# CD3D (T-cell surface glycoprotein CD3 delta chain), Homo sapiens

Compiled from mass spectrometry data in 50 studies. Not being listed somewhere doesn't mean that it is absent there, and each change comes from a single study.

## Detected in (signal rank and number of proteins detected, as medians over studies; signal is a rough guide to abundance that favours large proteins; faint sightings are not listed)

* CD4+ CAR-T cells	no. 470 of 5100 (1 study)
* CD8+ CAR-T cells	no. 650 of 6400 (1 study)
* CD4+ T cells	no. 990 of 7700 (3 studies, 780 to 1000)
* Huh7 cells (Homo sapiens with Poliovirus)	no. 500 of 1800 (1 study)
* Huh7 cells (Homo sapiens with Zika virus)	no. 520 of 1800 (1 study)
* CD8+ T cell clones	no. 730 of 2800 (1 study)
* jejunal enteroids	no. 1100 of 6700 (1 study)
* T cells	no. 880 of 3300 (6 studies, 690 to 1800)
* Jurkat cells	no. 1200 of 6500 (15 studies, middle half 930 to 1800)
* MOLT-16 cells	no. 930 of 3400 (1 study)
* SUP-T1 cells	no. 840 of 2700 (2 studies, 520 to 1200)
* Huh7 cells (Homo sapiens with Dengue virus)	no. 720 of 1800 (1 study)
* activated CD4+ T cells	no. 1100 of 3400 (1 study)
* induced regulatory T cells	no. 1100 of 3500 (1 study)
* jejunal mucosa	no. 1500 of 6400 (1 study)
* CD8+ T cells	no. 970 of 2400 (2 studies, 820 to 1100)
* HPB-ALL cells	no. 1200 of 3200 (1 study)
* ALL-SIL cells	no. 1300 of 3300 (1 study)
* P12-ICHIKAWA cells	no. 1300 of 3300 (1 study)
* naive T cells	no. 1600 of 5400 (1 study)
* CCRF-CEM cells	no. 1400 of 3600 (1 study)
* LOUCY cells	no. 1400 of 3600 (1 study)
* memory T cells	no. 1800 of 5500 (1 study)
* HSB-2 cells	no. 1500 of 3300 (1 study)
* peripheral blood mononuclear cells	no. 2100 of 6100 (4 studies, 860 to 3300)
* CD4+CCR6+ T cells	no. 2000 of 5000 (1 study)
* PEER cells	no. 1700 of 3400 (1 study)
* KARPAS-45 cells	no. 1700 of 3400 (1 study)
* conventional CD4+ T cells	no. 1600 of 3000 (1 study)
* regulatory T cells	no. 1700 of 3100 (1 study)
* CD3+ T cells	no. 1800 of 3100 (1 study)
* MOLT-4 cells	no. 2700 of 5600 (2 studies, 2000 to 3300)
* thymus	no. 2000 of 3100 (1 study)
* jejunal enterocytes	no. 3200 of 6200 (1 study)
* KG-1a cells	no. 3600 of 6000 (1 study)
* T-ALL cells	no. 4200 of 7500 (1 study)

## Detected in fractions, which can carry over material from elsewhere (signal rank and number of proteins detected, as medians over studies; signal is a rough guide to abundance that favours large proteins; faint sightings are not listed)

* CD4+ T cells, cell surface	no. 51 of 420 (1 study)
* fibroblasts, virions (human cytomegalovirus with Homo sapiens)	no. 59 of 400 (1 study)
* regulatory T cells, extracellular vesicles	no. 140 of 840 (1 study)
* CD4+ T cells, extracellular vesicles	no. 180 of 1000 (1 study)
* CD8+ T cells, extracellular vesicles	no. 160 of 580 (1 study)
* Jurkat cells, extracellular vesicles	no. 490 of 4100 (2 studies, 400 to 590)
* Huh7 cells, polysomes	no. 250 of 990 (1 study)
* Huh7 cells, polysomes (Homo sapiens with Poliovirus)	no. 290 of 990 (1 study)
* apoptotic bodies, extracellular vesicles	no. 640 of 2200 (1 study)

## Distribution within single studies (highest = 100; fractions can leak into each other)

* TALL-104 cells 100, MOLT-16 cells 98, COG-LL-317 cells 93, DND-41 cells 83, down to COG-LL-394h cells 12
* Jurkat cells 100, CAL-33 cells 1
* Jurkat cells 100
* H929 cells extracellular vesicles 100

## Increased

* human jejunal enteroids derived from adult stem cells; apical-out suspension culture vs Matrigel culture, both in differentiation medium for 6 days: 2.3-fold (n=4)

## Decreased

* in vitro stimulated primary human T cells; chronic vs acute stimulation at day 6: 3.2-fold (n=3)
* in vitro stimulated primary human T cells; chronic vs acute stimulation at day 8: 2.2-fold (n=3)

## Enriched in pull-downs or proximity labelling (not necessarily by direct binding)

* pull-downs from human primary CD4+ T cells differentiated in culture into Th17 cells; anti-phospho-STAT3 (Y705) pull-down vs IgG control pull-down, scrambled siRNA: 7.3-fold (n=4)

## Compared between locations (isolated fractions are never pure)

* Homo sapiens CD4+ T cells; membrane/organelle fraction vs cytosol, resting cells: 2.4-fold higher (n=3)
* Homo sapiens; CD8+ T cells vs B cells: quantified only in CD8 T cells (n=4)
* extracellular vesicles from conditioned medium of human Jurkat cells; 100,000 g pellet vs 10,000 g pellet: 1.9-fold higher (n=3)
* Homo sapiens; monocytes vs CD8+ T cells: quantified only in CD8 T cells (n=4)